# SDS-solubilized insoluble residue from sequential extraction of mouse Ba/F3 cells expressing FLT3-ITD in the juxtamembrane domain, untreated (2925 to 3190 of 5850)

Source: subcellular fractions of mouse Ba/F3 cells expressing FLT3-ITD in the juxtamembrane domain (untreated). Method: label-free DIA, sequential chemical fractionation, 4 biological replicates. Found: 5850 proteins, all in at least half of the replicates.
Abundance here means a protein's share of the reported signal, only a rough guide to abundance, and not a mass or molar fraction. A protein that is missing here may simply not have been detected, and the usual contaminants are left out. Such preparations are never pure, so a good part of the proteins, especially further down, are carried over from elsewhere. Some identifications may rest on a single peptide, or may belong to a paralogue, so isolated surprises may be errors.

| Rank | Gene name | Amount (ppm) | Detected in | Annotated in |
| --- | --- | --- | --- | --- |
| 2925 | Itm2b | 29 | 4/4 | Golgi and cell membrane |
| 2926 | Bnip3l | 29 | 4/4 | nucleus and endoplasmic reticulum |
| 2927 | Atg3 | 29 | 4/4 | cytoplasm |
| 2928 | Ttf2 | 29 | 4/4 | cytoplasm and nucleus |
| 2929 | Usp19 | 29 | 4/4 | endoplasmic reticulum |
| 2930 | Kmt2c | 29 | 4/4 | nucleus |
| 2931 | Tsfm | 29 | 4/4 | mitochondrion |
| 2932 | Ddx55 | 29 | 4/4 | nucleus and nucleoplasm |
| 2933 | Tm9sf2 | 29 | 4/4 | endosome membrane and Golgi |
| 2934 | Ppp2r5d | 28 | 4/4 |  |
| 2935 | Mccc1 | 28 | 4/4 | mitochondrion |
| 2936 | Bccip | 28 | 4/4 | nucleus and cytoplasm |
| 2937 | Pdcd4 | 28 | 4/4 | nucleus and cytoplasm |
| 2938 | Hpf1 | 28 | 4/4 | chromosome and nucleus |
| 2939 | Acad8 | 28 | 4/4 | mitochondrion |
| 2940 | Pgs1 | 28 | 4/4 | mitochondrion |
| 2941 | Eral1 | 28 | 4/4 | mitochondrion |
| 2942 | Dlg1 | 28 | 4/4 | cell membrane and basolateral cell membrane |
| 2943 | Gpatch8 | 28 | 4/4 |  |
| 2944 | Trim13 | 28 | 4/4 | endoplasmic reticulum |
| 2945 | Coq4 | 28 | 4/4 | mitochondrion |
| 2946 | Wasf2 | 28 | 4/4 | cytoplasm and cytoskeleton |
| 2947 | 4931428L18Rik | 28 | 3/4 |  |
| 2948 | Exoc3 | 28 | 4/4 | cytoplasm and perinuclear region |
| 2949 | Gpatch1 | 28 | 4/4 |  |
| 2950 | Kifc1 | 28 | 4/4 | nucleus and cytoplasm |
| 2951 | Lsm14b | 28 | 4/4 | cytoplasm and cytoplasmic ribonucleoprotein granule |
| 2952 | Mrpl48 | 28 | 4/4 | mitochondrion |
| 2953 | Psmd5 | 28 | 4/4 |  |
| 2954 | Kcnn4 | 28 | 4/4 | cell membrane and cell projection |
| 2955 | Ppp1r7 | 28 | 4/4 | nucleus |
| 2956 | Gorasp1 | 28 | 4/4 | Golgi |
| 2957 | Rlim | 28 | 4/4 | nucleus |
| 2958 | Cyp20a1 | 28 | 4/4 | membrane |
| 2959 | Fam107b | 28 | 4/4 |  |
| 2960 | Pacs1 | 28 | 4/4 | Golgi |
| 2961 | Plod1 | 28 | 4/4 | rough endoplasmic reticulum membrane |
| 2962 | Acp6 | 28 | 4/4 | mitochondrion |
| 2963 | Thap11 | 28 | 4/4 | nucleus and cytoplasm |
| 2964 | Gusb | 28 | 4/4 | lysosome and endoplasmic reticulum |
| 2965 | Nudt18 | 28 | 4/4 |  |
| 2966 | Dtd1 | 28 | 4/4 | nucleus and cytoplasm |
| 2967 | Mmgt1 | 28 | 4/4 | endoplasmic reticulum and Golgi |
| 2968 | Fam20b | 28 | 4/4 | Golgi |
| 2969 | Zfp654 | 28 | 4/4 |  |
| 2970 | Enkd1 | 28 | 4/4 | cytoplasm and cytoskeleton |
| 2971 | Supt3 | 28 | 4/4 |  |
| 2972 | Pros1 | 28 | 3/4 | secreted |
| 2973 | Iqgap2 | 28 | 4/4 |  |
| 2974 | Ranbp3 | 28 | 4/4 | cytoplasm and nucleus |
| 2975 | Maco1 | 28 | 4/4 | rough endoplasmic reticulum membrane and nucleus |
| 2976 | Bap1 | 28 | 4/4 | cytoplasm and nucleus |
| 2977 | Nfix | 28 | 4/4 | nucleus |
| 2978 | Pdss2 | 28 | 4/4 | mitochondrion |
| 2979 | Eloc | 28 | 4/4 | nucleus |
| 2980 | Zfp644 | 28 | 4/4 |  |
| 2981 | Mrps31 | 28 | 4/4 | mitochondrion |
| 2982 | Gapvd1 | 28 | 3/4 | membrane and endosome |
| 2983 | Diaph2 | 28 | 4/4 |  |
| 2984 | Clspn | 28 | 4/4 | nucleus |
| 2985 | Lamtor2 | 28 | 4/4 | late endosome membrane and lysosome |
| 2986 | Nfya | 28 | 4/4 | nucleus |
| 2987 | Hsd17b7 | 27 | 4/4 | endoplasmic reticulum |
| 2988 | Lin7c | 27 | 4/4 | cell membrane and basolateral cell membrane |
| 2989 | Mib1 | 27 | 4/4 | cytoplasm and cytoskeleton |
| 2990 | Eloa | 27 | 4/4 | nucleus |
| 2991 | Dnajc7 | 27 | 4/4 | cytoplasm and nucleus |
| 2992 | Spg7 | 27 | 4/4 | mitochondrion |
| 2993 | Lrch3 | 27 | 4/4 | cytoplasm |
| 2994 | Pik3cg | 27 | 4/4 | cytoplasm and cell membrane |
| 2995 | Jak1 | 27 | 4/4 | endomembrane system |
| 2996 | Pecam1 | 27 | 4/4 | cell membrane and membrane raft |
| 2997 | Fam45a | 27 | 4/4 |  |
| 2998 | Lpxn | 27 | 4/4 | cytoplasm and cell junction |
| 2999 | Anapc4 | 27 | 4/4 | nucleus |
| 3000 | Fryl | 27 | 4/4 |  |
| 3001 | Zranb2 | 27 | 4/4 | nucleus |
| 3002 | Rhoa | 27 | 4/4 | cell membrane and cytoplasm |
| 3003 | Zpr1 | 27 | 4/4 | nucleus and cytoplasm |
| 3004 | Taf10 | 27 | 4/4 | nucleus |
| 3005 | Kcnab2 | 27 | 4/4 | cytoplasm and membrane |
| 3006 | Thyn1 | 27 | 4/4 | nucleus |
| 3007 | Ap1b1 | 27 | 4/4 | cytoplasmic vesicle and clathrin-coated vesicle membrane |
| 3008 | Macrod1 | 27 | 4/4 | nucleus |
| 3009 | Cul4a | 27 | 4/4 |  |
| 3010 | Pop7 | 27 | 4/4 | nucleus and nucleolus |
| 3011 | Nt5c3b | 27 | 4/4 | cytoplasm |
| 3012 | Mettl3 | 27 | 4/4 | nucleus and cytoplasm |
| 3013 | Wdfy4 | 27 | 4/4 | early endosome and endoplasmic reticulum |
| 3014 | Smg9 | 27 | 4/4 |  |
| 3015 | Mov10 | 27 | 4/4 | cytoplasm and p-body |
| 3016 | Lpcat1 | 27 | 4/4 | endoplasmic reticulum and Golgi |
| 3017 | Haus3 | 27 | 4/4 | cytoplasm and cytoskeleton |
| 3018 | Ilk | 27 | 4/4 | cell junction and focal adhesion |
| 3019 | Mtmr3 | 27 | 4/4 | cytoplasm and cytosol |
| 3020 | Tmtc3 | 27 | 4/4 | membrane and endoplasmic reticulum |
| 3021 | Erlec1 | 27 | 4/4 | endoplasmic reticulum |
| 3022 | Mrpl10 | 27 | 4/4 | mitochondrion |
| 3023 | Ccnt1 | 27 | 4/4 | nucleus |
| 3024 | Csnk1d | 27 | 4/4 | cytoplasm and nucleus |
| 3025 | Arl6ip4 | 27 | 4/4 | nucleus and nucleolus |
| 3026 | Prkrip1 | 27 | 4/4 | nucleus and nucleolus |
| 3027 | Gmcl1 | 26 | 4/4 | nucleus |
| 3028 | Zcchc17 | 26 | 4/4 | nucleus and nucleolus |
| 3029 | Mrps36 | 26 | 4/4 |  |
| 3030 | Msh3 | 26 | 4/4 |  |
| 3031 | Rab3gap2 | 26 | 4/4 | cytoplasm and endoplasmic reticulum |
| 3032 | Pelo | 26 | 3/4 | cytoplasm |
| 3033 | Ndufaf4 | 26 | 4/4 | mitochondrion and membrane |
| 3034 | Pin4 | 26 | 4/4 | nucleus and nucleolus |
| 3035 | Hsdl2 | 26 | 4/4 | peroxisome and mitochondrion |
| 3036 | Znrd1 | 26 | 4/4 |  |
| 3037 | Grpel2 | 26 | 4/4 | mitochondrion |
| 3038 | Taok3 | 26 | 4/4 | cytoplasm and cell membrane |
| 3039 | Ncf2 | 26 | 4/4 | cytoplasm |
| 3040 | Sgf29 | 26 | 4/4 | nucleus |
| 3041 | Rwdd2b | 26 | 3/4 |  |
| 3042 | Btk | 26 | 4/4 | cytoplasm and cell membrane |
| 3043 | Napg | 26 | 4/4 | membrane and Golgi |
| 3044 | Arhgap30 | 26 | 4/4 | cytoplasmic vesicle |
| 3045 | Aim2 | 26 | 4/4 | cytoplasm and inflammasome |
| 3046 | Pdcd2 | 26 | 4/4 | nucleus |
| 3047 | Sc5d | 26 | 4/4 | endoplasmic reticulum |
| 3048 | Prkaca | 26 | 4/4 | cytoplasm and cell membrane |
| 3049 | Tamm41 | 26 | 4/4 | mitochondrion |
| 3050 | Mbtd1 | 26 | 4/4 | nucleus and chromosome |
| 3051 | Txndc15 | 26 | 4/4 | cell projection and cilium membrane |
| 3052 | Tacc3 | 26 | 4/4 | cytoplasm and cytoskeleton |
| 3053 | Bola2 | 26 | 4/4 | cytoplasm and nucleus |
| 3054 | S100a6 | 26 | 4/4 | nucleus and cytoplasm |
| 3055 | Ifrd2 | 26 | 4/4 |  |
| 3056 | Dctn4 | 26 | 4/4 | cytoplasm and cytoskeleton |
| 3057 | Nob1 | 26 | 4/4 | nucleus |
| 3058 | Kansl1 | 26 | 4/4 | nucleus and chromosome |
| 3059 | B4gat1 | 26 | 4/4 | Golgi |
| 3060 | Hip1 | 26 | 4/4 | cytoplasm and nucleus |
| 3061 | Gstp1 | 26 | 4/4 | cytoplasm and mitochondrion |
| 3062 | Cxxc5 | 26 | 4/4 | nucleus and cytoplasm |
| 3063 | Znf207 | 26 | 4/4 | nucleus and chromosome |
| 3064 | Lgals3bp | 26 | 4/4 | secreted and extracellular space |
| 3065 | Cblb | 26 | 3/4 | cytoplasm |
| 3066 | Surf4 | 26 | 4/4 | endoplasmic reticulum and Golgi |
| 3067 | Eif2b1 | 26 | 4/4 | cytoplasm and cytosol |
| 3068 | Ctps1 | 26 | 4/4 | cytoplasm and cytosol |
| 3069 | Mpp1 | 26 | 4/4 | cell membrane and cell projection |
| 3070 | Ist1 | 26 | 4/4 | cytoplasmic vesicle and cytoplasm |
| 3071 | Dlgap5 | 26 | 4/4 | nucleus and cytoplasm |
| 3072 | Kat6a | 26 | 4/4 | nucleus and nucleolus |
| 3073 | Usp42 | 26 | 4/4 |  |
| 3074 | Ahcyl1 | 26 | 3/4 | endoplasmic reticulum and cytoplasm |
| 3075 | Impa1 | 26 | 3/4 | cytoplasm |
| 3076 | Abhd10 | 26 | 3/4 | mitochondrion |
| 3077 | Hmgcl | 26 | 4/4 | mitochondrion and peroxisome |
| 3078 | Flii | 26 | 4/4 | nucleus and cytoplasm |
| 3079 | Gon4l | 26 | 4/4 | nucleus |
| 3080 | Ptdss2 | 26 | 4/4 | endoplasmic reticulum and membrane |
| 3081 | Snx6 | 26 | 4/4 | early endosome membrane and cytoplasmic vesicle |
| 3082 | Pgm1 | 26 | 4/4 | cytoplasm |
| 3083 | Taldo1 | 26 | 4/4 | nucleus and cytoplasm |
| 3084 | Spast | 26 | 4/4 | membrane and endoplasmic reticulum |
| 3085 | Anxa3 | 26 | 3/4 |  |
| 3086 | B4galt1 | 26 | 4/4 | Golgi and cell membrane |
| 3087 | Sap30l | 26 | 4/4 | nucleus and nucleolus |
| 3088 | Asah1 | 26 | 4/4 | lysosome and secreted |
| 3089 | Spats2 | 25 | 4/4 | cytoplasm |
| 3090 | Ggt7 | 25 | 4/4 | membrane |
| 3091 | Fopnl | 25 | 3/4 |  |
| 3092 | Mrpl32 | 25 | 4/4 | mitochondrion |
| 3093 | Limd2 | 25 | 4/4 | cytoplasm and nucleus |
| 3094 | Mrps5 | 25 | 4/4 | mitochondrion |
| 3095 | Tmub1 | 25 | 4/4 | membrane and postsynaptic cell membrane |
| 3096 | Eefsec | 25 | 4/4 | cytoplasm and nucleus |
| 3097 | Pold2 | 25 | 4/4 | nucleus |
| 3098 | Mnat1 | 25 | 4/4 | nucleus |
| 3099 | Sp1 | 25 | 4/4 | nucleus and cytoplasm |
| 3100 | Pfdn6 | 25 | 4/4 |  |
| 3101 | Rps6ka4 | 25 | 4/4 | nucleus |
| 3102 | Ldb1 | 25 | 3/4 | nucleus |
| 3103 | Jup | 25 | 4/4 | cell junction and adherens junction |
| 3104 | Tmem186 | 25 | 4/4 | mitochondrion |
| 3105 | Knl1 | 25 | 4/4 | nucleus and chromosome |
| 3106 | Vamp3 | 25 | 4/4 | early endosome membrane and recycling endosome membrane |
| 3107 | Tmem30a | 25 | 4/4 | membrane and cell membrane |
| 3108 | Lcp2 | 25 | 4/4 | cytoplasm |
| 3109 | Ep300 | 25 | 4/4 | cytoplasm and nucleus |
| 3110 | Tnpo2 | 25 | 3/4 | cytoplasm and nucleus |
| 3111 | Nosip | 25 | 4/4 | cytoplasm and nucleus |
| 3112 | Ccdc59 | 25 | 4/4 | nucleus |
| 3113 | Eipr1 | 25 | 4/4 | Golgi |
| 3114 | Tubg1 | 25 | 4/4 | cytoplasm and cytoskeleton |
| 3115 | Wrap53 | 25 | 4/4 | nucleus and cajal body |
| 3116 | Plaa | 25 | 4/4 | nucleus and cytoplasm |
| 3117 | Tyw1 | 25 | 4/4 |  |
| 3118 | Ap2s1 | 25 | 4/4 | cell membrane and membrane |
| 3119 | Pnpla6 | 25 | 4/4 | endoplasmic reticulum |
| 3120 | Znf622 | 25 | 4/4 | cytoplasm and nucleus |
| 3121 | Syvn1 | 25 | 4/4 | endoplasmic reticulum |
| 3122 | Tfap4 | 25 | 4/4 |  |
| 3123 | Taf5l | 25 | 4/4 | nucleus |
| 3124 | Sbno1 | 25 | 4/4 | nucleus |
| 3125 | Utp14b | 25 | 4/4 | nucleus and nucleolus |
| 3126 | Rnmt | 25 | 4/4 | nucleus |
| 3127 | Lin9 | 25 | 4/4 | nucleus and nucleoplasm |
| 3128 | Wdr45 | 25 | 4/4 | preautophagosomal structure and cytoplasm |
| 3129 | R3hdm1 | 25 | 4/4 |  |
| 3130 | Tbc1d5 | 25 | 4/4 | endosome membrane and cytoplasmic vesicle |
| 3131 | Nepro | 25 | 4/4 | nucleus and nucleolus |
| 3132 | Pkn1 | 25 | 4/4 | cytoplasm and nucleus |
| 3133 | Gpsm1 | 25 | 2/4 | cytoplasm and cytosol |
| 3134 | Ap1m1 | 25 | 4/4 | Golgi and cytoplasmic vesicle |
| 3135 | Mmut | 25 | 4/4 | mitochondrion and cytoplasm |
| 3136 | Pik3c3 | 25 | 4/4 | midbody and late endosome |
| 3137 | Otub1 | 25 | 4/4 | cytoplasm |
| 3138 | Mgst3 | 25 | 3/4 | mitochondrion |
| 3139 | Tk1 | 25 | 4/4 | cytoplasm |
| 3140 | Map2k2 | 25 | 4/4 | cytoplasm and membrane |
| 3141 | Prdm2 | 25 | 4/4 |  |
| 3142 | Cers5 | 25 | 4/4 | endoplasmic reticulum |
| 3143 | Mrps14 | 25 | 4/4 | mitochondrion |
| 3144 | Cmtr1 | 25 | 4/4 | nucleus |
| 3145 | Ube2t | 25 | 4/4 | nucleus |
| 3146 | Taf1 | 25 | 4/4 | nucleus |
| 3147 | Mcm10 | 25 | 4/4 | nucleus |
| 3148 | Mrpl42 | 25 | 4/4 | mitochondrion |
| 3149 | Xpc | 25 | 4/4 | nucleus and chromosome |
| 3150 | Eif2b3 | 25 | 4/4 |  |
| 3151 | Pag1 | 25 | 4/4 | cell membrane |
| 3152 | Fxyd5 | 25 | 4/4 | cell membrane and basolateral cell membrane |
| 3153 | Spp1 | 25 | 4/4 | secreted |
| 3154 | Srebf2 | 25 | 4/4 | endoplasmic reticulum and Golgi |
| 3155 | Adam17 | 25 | 4/4 | cell membrane and secreted |
| 3156 | Bcorl1 | 25 | 4/4 | nucleus |
| 3157 | Pld4 | 25 | 4/4 | endoplasmic reticulum and Golgi |
| 3158 | Chtf18 | 25 | 4/4 | nucleus |
| 3159 | Helz2 | 25 | 4/4 | cytoplasm |
| 3160 | Pign | 25 | 4/4 | endoplasmic reticulum |
| 3161 | Mphosph8 | 25 | 4/4 | nucleus and chromosome |
| 3162 | Lima1 | 25 | 4/4 | cytoplasm and cell junction |
| 3163 | Rassf1 | 25 | 4/4 | cytoplasm and cytoskeleton |
| 3164 | Rab38 | 25 | 4/4 | cell membrane and cytoplasmic vesicle |
| 3165 | Rnaseh2b | 25 | 4/4 | nucleus |
| 3166 | Mylk | 25 | 3/4 | cytoplasm and cell projection |
| 3167 | Haus6 | 25 | 4/4 |  |
| 3168 | Pop5 | 24 | 4/4 | nucleus and nucleolus |
| 3169 | Mapkbp1 | 24 | 3/4 | cytoplasm and nucleus |
| 3170 | Gzmc | 24 | 4/4 | cytolytic granule |
| 3171 | Lrrc47 | 24 | 4/4 |  |
| 3172 | Trpv4 | 24 | 4/4 | cell membrane and apical cell membrane |
| 3173 | Jun | 24 | 4/4 | nucleus |
| 3174 | Fam78b | 24 | 3/4 |  |
| 3175 | Ap3b1 | 24 | 4/4 | cytoplasmic vesicle and clathrin-coated vesicle membrane |
| 3176 | Nubp2 | 24 | 4/4 | nucleus and cytoplasm |
| 3177 | Isca2 | 24 | 4/4 | mitochondrion |
| 3178 | Vps45 | 24 | 4/4 | Golgi and endosome membrane |
| 3179 | Abraxas2 | 24 | 4/4 | cytoplasm and nucleus |
| 3180 | Pex5 | 24 | 4/4 | cytoplasm and cytosol |
| 3181 | Pimreg | 24 | 4/4 | nucleus and nucleolus |
| 3182 | Ap2a2 | 24 | 3/4 | cell membrane and membrane |
| 3183 | Bod1l | 24 | 4/4 | chromosome |
| 3184 | Fkbp15 | 24 | 4/4 | cytoplasm and cell projection |
| 3185 | Cdk6 | 24 | 4/4 | cytoplasm and nucleus |
| 3186 | Stat5b | 24 | 4/4 | cytoplasm and nucleus |
| 3187 | Sgta | 24 | 4/4 | cytoplasm and nucleus |
| 3188 | Sntb2 | 24 | 4/4 | membrane and cytoplasmic vesicle |
| 3189 | Gpatch11 | 24 | 4/4 | chromosome and centromere |
| 3190 | Ttc14 | 24 | 4/4 |  |